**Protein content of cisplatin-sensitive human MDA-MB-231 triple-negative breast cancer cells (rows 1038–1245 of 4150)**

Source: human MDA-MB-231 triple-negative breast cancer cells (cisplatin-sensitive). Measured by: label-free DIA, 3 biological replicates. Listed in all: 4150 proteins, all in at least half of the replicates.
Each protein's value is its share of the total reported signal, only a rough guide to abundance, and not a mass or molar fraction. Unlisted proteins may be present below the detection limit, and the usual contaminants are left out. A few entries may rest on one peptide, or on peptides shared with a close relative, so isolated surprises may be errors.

Gene	Protein name	Abundance (ppm)	Detected in
MOB4	MOB-like protein phocein	130	3/3
RFC2	Replication factor C subunit 2	130	3/3
SAE1	SUMO-activating enzyme subunit 1	130	3/3
AP1B1	AP-1 complex subunit beta-1	130	3/3
NPEPPS	Puromycin-sensitive aminopeptidase	130	3/3
RRP12	RRP12-like protein	130	3/3
DPY30	Protein dpy-30 homolog	130	3/3
CSPG4	Chondroitin sulfate proteoglycan 4	130	3/3
BTF3L4	Transcription factor BTF3 homolog 4	130	3/3
SRRM2	Serine/arginine repetitive matrix protein 2	130	3/3
TPR	Nucleoprotein TPR	130	3/3
NUP155	Nuclear pore complex protein Nup155	130	3/3
SPTBN1	Spectrin beta chain, non-erythrocytic 1	130	3/3
SRSF5	Serine/arginine-rich splicing factor 5	130	3/3
LRP1	Prolow-density lipoprotein receptor-related protein 1	130	3/3
RAB2A	Ras-related protein Rab-2A	130	3/3
MOB1B/MOB1A	MOB kinase activator 1B	120	3/3
TIMM10	Mitochondrial import inner membrane translocase subunit Tim10	120	3/3
DKC1	H/ACA ribonucleoprotein complex subunit DKC1	120	3/3
PCYOX1L	Prenylcysteine oxidase 1-like	120	3/3
NLE1	Notchless protein homolog 1	120	3/3
PYGB	Glycogen phosphorylase, brain form	120	3/3
GAPVD1	GTPase-activating protein and VPS9 domain-containing protein 1	120	3/3
COPS8	COP9 signalosome complex subunit 8	120	3/3
CHP1	Calcineurin B homologous protein 1	120	3/3
DBNL	Drebrin-like protein	120	3/3
LRRC47	Leucine-rich repeat-containing protein 47	120	3/3
GTPBP1	GTP-binding protein 1	120	3/3
UHRF1	E3 ubiquitin-protein ligase UHRF1	120	3/3
XDH	Xanthine dehydrogenase/oxidase	120	3/3
RBBP4	Histone-binding protein RBBP4	120	3/3
DRG1	Developmentally-regulated GTP-binding protein 1	120	3/3
RAB21	Ras-related protein Rab-21	120	3/3
YTHDC2	3'-5' RNA helicase YTHDC2	120	3/3
APRT	Adenine phosphoribosyltransferase	120	3/3
RENBP	N-acylglucosamine 2-epimerase	120	3/3
PRPF3	U4/U6 small nuclear ribonucleoprotein Prp3	120	3/3
LETM1	Mitochondrial proton/calcium exchanger protein	120	3/3
CPSF1	Cleavage and polyadenylation specificity factor subunit 1	120	3/3
SMC1A	Structural maintenance of chromosomes protein 1A	120	3/3
CAV1	Caveolin-1	120	3/3
WDR43	WD repeat-containing protein 43	120	3/3
PURA	Transcriptional activator protein Pur-alpha	120	3/3
RRM2	Ribonucleoside-diphosphate reductase subunit M2	120	3/3
RAVER1	Ribonucleoprotein PTB-binding 1	120	3/3
STUB1	E3 ubiquitin-protein ligase CHIP	120	3/3
SPCS2	Signal peptidase complex subunit 2	120	3/3
RTRAF	RNA transcription, translation and transport factor protein	120	3/3
DCTN2	Dynactin subunit 2	120	3/3
DENR	Density-regulated protein	120	3/3
DDX23	Probable ATP-dependent RNA helicase DDX23	120	3/3
MTX1	Metaxin-1	120	3/3
CFDP1	Craniofacial development protein 1	120	3/3
CPSF6	Cleavage and polyadenylation specificity factor subunit 6	120	3/3
DNAJC8	DnaJ homolog subfamily C member 8	120	3/3
FKBP8	Peptidyl-prolyl cis-trans isomerase FKBP8	120	3/3
MPP1	55 kDa erythrocyte membrane protein	120	3/3
GATD1	Glutamine amidotransferase-like class 1 domain-containing protein 1	120	3/3
CSNK2B	Casein kinase II subunit beta	120	3/3
CSRP1	Cysteine and glycine-rich protein 1	120	3/3
COTL1	Coactosin-like protein	120	3/3
PDGFA	Platelet-derived growth factor subunit A	120	3/3
TPD52	Tumor protein D52	120	3/3
RAB5B	Ras-related protein Rab-5B	120	3/3
RBPMS	RNA-binding protein with multiple splicing	120	3/3
UBQLN2	Ubiquilin-2	120	3/3
FARSA	Phenylalanine--tRNA ligase alpha subunit	120	3/3
KARS1	Lysine--tRNA ligase	120	3/3
COPS6	COP9 signalosome complex subunit 6	120	3/3
MAPK3	Mitogen-activated protein kinase 3	120	3/3
PAPSS1	Bifunctional 3'-phosphoadenosine 5'-phosphosulfate synthase 1	120	3/3
RANBP3	Ran-binding protein 3	120	3/3
SRP68	Signal recognition particle subunit SRP68	120	3/3
FLOT2	Flotillin-2	120	3/3
GNA13	Guanine nucleotide-binding protein subunit alpha-13	120	3/3
TM9SF3	Transmembrane 9 superfamily member 3	110	3/3
CSNK2A1	Casein kinase II subunit alpha	110	3/3
NT5C2	Cytosolic purine 5'-nucleotidase	110	3/3
GNS	N-acetylglucosamine-6-sulfatase	110	3/3
CYB5A	Cytochrome b5	110	3/3
FAM98A	Protein FAM98A	110	3/3
KIF5B	Kinesin-1 heavy chain	110	3/3
PAIP1	Polyadenylate-binding protein-interacting protein 1	110	3/3
DNM1L	Dynamin-1-like protein	110	3/3
CAPNS1	Calpain small subunit 1	110	3/3
CCAR1	Cell division cycle and apoptosis regulator protein 1	110	3/3
MVP	Major vault protein	110	3/3
CKAP5	Cytoskeleton-associated protein 5	110	3/3
ACOT9	Acyl-coenzyme A thioesterase 9, mitochondrial	110	3/3
DCPS	m7GpppX diphosphatase	110	3/3
FLII	Protein flightless-1 homolog	110	3/3
ATP6AP1	V-type proton ATPase subunit S1	110	3/3
NXN	Nucleoredoxin	110	3/3
MRPL12	Large ribosomal subunit protein bL12m	110	3/3
PPP3CB	Serine/threonine-protein phosphatase 2B catalytic subunit beta isoform	110	3/3
DNAJA1	DnaJ homolog subfamily A member 1	110	3/3
RPIA	Ribose-5-phosphate isomerase	110	3/3
ACOT2/ACOT6/ACOT1	Acyl-coenzyme A thioesterase 2, mitochondrial	110	3/3
VAV2	Guanine nucleotide exchange factor VAV2	110	3/3
SACM1L	Phosphatidylinositol-3-phosphatase SAC1	110	3/3
COX5A	Cytochrome c oxidase subunit 5A, mitochondrial	110	3/3
TRIP13	Pachytene checkpoint protein 2 homolog	110	3/3
ACADS	Short-chain specific acyl-CoA dehydrogenase, mitochondrial	110	3/3
ATP6V0A1	V-type proton ATPase 116 kDa subunit a 1	110	3/3
RBM8A	RNA-binding protein 8A	110	3/3
GSK3B	Glycogen synthase kinase-3 beta	110	3/3
TRNT1	CCA tRNA nucleotidyltransferase 1, mitochondrial	110	3/3
ITGB1	Integrin beta-1	110	3/3
HCFC1	Host cell factor 1	110	3/3
PLA2G4A	Cytosolic phospholipase A2	110	3/3
NDUFS8	NADH dehydrogenase [ubiquinone] iron-sulfur protein 8, mitochondrial	110	3/3
CEBPB	CCAAT/enhancer-binding protein beta	110	3/3
PURB	Transcriptional regulator protein Pur-beta	110	3/3
DDX46	Probable ATP-dependent RNA helicase DDX46	110	3/3
BUD31	Protein BUD31 homolog	110	3/3
CYC1	Cytochrome c1, heme protein, mitochondrial	110	3/3
TIPRL	TIP41-like protein	110	3/3
ATXN10	Ataxin-10	110	3/3
PRPSAP2	Phosphoribosyl pyrophosphate synthase-associated protein 2	110	3/3
RSU1	Ras suppressor protein 1	110	3/3
TSFM	Elongation factor Ts, mitochondrial	110	3/3
SEC23A	Protein transport protein Sec23A	110	3/3
NOMO3/NOMO1/NOMO2	BOS complex subunit NOMO3	110	3/3
FUBP3	Far upstream element-binding protein 3	110	3/3
IPO9	Importin-9	110	3/3
PUS7	Pseudouridylate synthase 7 homolog	110	3/3
GSTP1	Glutathione S-transferase P	110	3/3
PDCD6	Programmed cell death protein 6	110	3/3
PDCD11	Protein RRP5 homolog	110	3/3
PPP5C	Serine/threonine-protein phosphatase 5	110	3/3
SMC4	Structural maintenance of chromosomes protein 4	110	3/3
GFPT1	Glutamine--fructose-6-phosphate aminotransferase [isomerizing] 1	110	3/3
ATP6V1C1	V-type proton ATPase subunit C 1	110	3/3
THUMPD1	THUMP domain-containing protein 1	110	3/3
CPOX	Oxygen-dependent coproporphyrinogen-III oxidase, mitochondrial	110	3/3
C3	Complement C3	110	3/3
NDUFV1	NADH dehydrogenase [ubiquinone] flavoprotein 1, mitochondrial	110	3/3
RPS15	Small ribosomal subunit protein uS19	110	3/3
PDLIM7	PDZ and LIM domain protein 7	110	3/3
CTNND1	Catenin delta-1	110	3/3
CBR1	Carbonyl reductase [NADPH] 1	110	3/3
SFXN3	Sideroflexin-3	110	3/3
AACS	Acetoacetyl-CoA synthetase	110	3/3
GMPR2	GMP reductase 2	110	3/3
SEC61B	Protein transport protein Sec61 subunit beta	110	3/3
SNX1	Sorting nexin-1	110	3/3
ACTL6A	Actin-like protein 6A	110	3/3
SQOR	Sulfide:quinone oxidoreductase, mitochondrial	110	3/3
HNRNPLL	Heterogeneous nuclear ribonucleoprotein L-like	110	3/3
EMC8	ER membrane protein complex subunit 8	110	3/3
RRP9	U3 small nucleolar RNA-interacting protein 2	110	3/3
VAMP8	Vesicle-associated membrane protein 8	110	3/3
SMS	Spermine synthase	110	3/3
MAP1B	Microtubule-associated protein 1B	110	3/3
PSME1	Proteasome activator complex subunit 1	110	3/3
NCAPD2	Condensin complex subunit 1	110	3/3
DDX27	Probable ATP-dependent RNA helicase DDX27	110	3/3
ATP6V1F	V-type proton ATPase subunit F	110	3/3
IARS2	Isoleucine--tRNA ligase, mitochondrial	110	3/3
METAP2	Methionine aminopeptidase 2	110	3/3
PLAA	Phospholipase A-2-activating protein	110	3/3
DMXL1	DmX-like protein 1	110	3/3
RFC3	Replication factor C subunit 3	110	3/3
AIFM1	Apoptosis-inducing factor 1, mitochondrial	110	3/3
NPLOC4	Nuclear protein localization protein 4 homolog	110	3/3
NXT1	NTF2-related export protein 1	110	3/3
UGP2	UTP--glucose-1-phosphate uridylyltransferase	110	3/3
CLNS1A	Methylosome subunit pICln	110	3/3
PDIA5	Protein disulfide-isomerase A5	110	3/3
POLR2H	DNA-directed RNA polymerases I, II, and III subunit RPABC3	110	3/3
KIF2A	Kinesin-like protein KIF2A	110	3/3
CAVIN1	Caveolae-associated protein 1	100	3/3
NRAS	GTPase NRas	100	3/3
CAMK2D	Calcium/calmodulin-dependent protein kinase type II subunit delta	100	3/3
RHOC	Rho-related GTP-binding protein RhoC	100	3/3
EMC2	ER membrane protein complex subunit 2	100	3/3
IMP3	U3 small nucleolar ribonucleoprotein protein IMP3	100	3/3
VTA1	Vacuolar protein sorting-associated protein VTA1 homolog	100	3/3
POGZ	Pogo transposable element with ZNF domain	100	3/3
ACADVL	Very long-chain specific acyl-CoA dehydrogenase, mitochondrial	100	3/3
MYH10	Myosin-10	100	3/3
CELF2	CUGBP Elav-like family member 2	100	3/3
S100A4	Protein S100-A4	100	3/3
POLR1C	DNA-directed RNA polymerases I and III subunit RPAC1	100	3/3
KTN1	Kinectin	100	3/3
NCBP1	Nuclear cap-binding protein subunit 1	100	3/3
ADSS1	Adenylosuccinate synthetase isozyme 1	100	3/3
RELA	Transcription factor p65	100	3/3
ARFIP1	Arfaptin-1	100	3/3
PNP	Purine nucleoside phosphorylase	100	3/3
SART3	Spliceosome associated factor 3, U4/U6 recycling protein	100	3/3
USP15	Ubiquitin carboxyl-terminal hydrolase 15	100	3/3
TMED4	Transmembrane emp24 domain-containing protein 4	100	3/3
BOP1	Ribosome biogenesis protein BOP1	100	3/3
COL18A1	Collagen alpha-1(XVIII) chain	100	3/3
NAA25	N-alpha-acetyltransferase 25, NatB auxiliary subunit	100	3/3
DERL1	Derlin-1	100	3/3
ALAD	Delta-aminolevulinic acid dehydratase	100	3/3
DDX18	ATP-dependent RNA helicase DDX18	100	3/3
MBP	Myelin basic protein	100	2/3
AMPD3	AMP deaminase 3	100	3/3
RAB31	Ras-related protein Rab-31	100	3/3
USP7	Ubiquitin carboxyl-terminal hydrolase 7	100	3/3
EMC1	ER membrane protein complex subunit 1	100	3/3
ATP5PB	ATP synthase peripheral stalk subunit b, mitochondrial	100	3/3
RFC5	Replication factor C subunit 5	100	3/3
RAB35	Ras-related protein Rab-35	100	3/3
LSM12	Protein LSM12	100	3/3